**Cavia porcellus EHD1 – Uncharacterized protein**

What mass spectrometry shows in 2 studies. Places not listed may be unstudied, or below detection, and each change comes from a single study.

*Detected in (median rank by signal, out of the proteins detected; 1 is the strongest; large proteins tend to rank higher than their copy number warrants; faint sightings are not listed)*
- choroid [no. 370 of 6700 (1 study)]
- sclera [no. 530 of 6100 (1 study)]
- cochlea [no. 350 of 1300 (1 study)]
- retina [no. 890 of 6600 (1 study)]